Coq7 – NADPH-dependent 3-demethoxyubiquinone 3-hydroxylase, mitochondrial, Rattus norvegicus

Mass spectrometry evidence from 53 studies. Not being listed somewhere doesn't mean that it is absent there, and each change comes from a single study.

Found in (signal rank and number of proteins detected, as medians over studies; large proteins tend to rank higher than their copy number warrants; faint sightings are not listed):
  left ventricle; no. 660 of 5400 (1 study)
  Sertoli cells; no. 600 of 4400 (1 study)
  right ventricle; no. 600 of 3200 (2 studies, 580 to 620)
  kidney tubules; no. 840 of 5900 (1 study)
  right atrium; no. 1000 of 5700 (1 study)
  heart left ventricle; no. 800 of 3300 (4 studies, 590 to 1500)
  spermatocytes; no. 920 of 4300 (1 study)
  glomerulus; no. 1100 of 6200 (1 study)
  left atrium; no. 1100 of 5600 (1 study)
  spermatids; no. 1100 of 4200 (1 study)
  heart; no. 760 of 2100 (13 studies, middle half 560 to 970)
  muscle; no. 650 of 1400 (1 study)
  heart ventricle; no. 870 of 2100 (1 study)
  skeletal muscle; no. 790 of 1700 (1 study)
  atrial cardiomyocytes; no. 1400 of 4400 (1 study)
  lateral septum; no. 1400 of 3800 (1 study)
  cardiomyocytes; no. 1900 of 4700 (2 studies, 1100 to 2700)
  bone marrow mesenchymal stromal cells; no. 2400 of 7300 (1 study)
  oligodendrocyte precursor cells; no. 1700 of 3400 (1 study)
  primary hepatocytes; no. 1400 of 2200 (1 study)
  spinal cord; no. 2500 of 5500 (4 studies, 1800 to 4400)
  testis; no. 1900 of 3000 (4 studies, 1800 to 3800)
  liver; no. 2200 of 3600 (8 studies, middle half 1900 to 2600)
  kidney; no. 2300 of 4000 (6 studies, 1600 to 3900)
  INS-1 832/13 cells; no. 2100 of 3200 (1 study)
  cerebral cortex; no. 2300 of 3900 (1 study)
  nucleus accumbens; no. 2800 of 4600 (1 study)
  prostate; no. 2600 of 3900 (1 study)
  INS-1E cells; no. 3500 of 6300 (2 studies, 1600 to 5400)
  primitive heart tube; no. 3800 of 7100 (1 study)
  hippocampus; no. 4200 of 8500 (2 studies, 3900 to 4500)
  NR8383 cells; no. 3900 of 6000 (1 study)
  heart primordium; no. 4500 of 7200 (1 study)

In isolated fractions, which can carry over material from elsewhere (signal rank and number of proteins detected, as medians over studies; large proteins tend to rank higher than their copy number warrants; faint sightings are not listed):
  right ventricle, mitochondria; no. 720 of 2500 (1 study)

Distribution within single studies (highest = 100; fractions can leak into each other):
  right ventricle 100, left ventricle 91, right atrium 43, left atrium 36
  heart 100, skeletal muscle 50, liver 13, kidney 13, down to lung 3
  fractions of INS-1E cells: membranes 100, whole 48, nucleus 12

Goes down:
  heart tissue of rats | myocardial infarction vs sham operation, 15 days after operation | 1.8x (n=3)
  heart tissue of rats | 15 days vs day of myocardial infarction, untreated | 1.6x (n=3)

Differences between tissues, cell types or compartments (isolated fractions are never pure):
  Rattus norvegicus INS-1E cells | membrane fraction vs total lysate | 1.7x higher (n=3)
  heart tissue of rats | left atrium vs left ventricle | 2.3x lower (n=3)
  Rattus norvegicus | skeletal muscle vs liver, both fresh frozen | 4.1x higher (n=4)
  heart tissue of rats | right atrium vs right ventricle | 2.3x lower (n=3)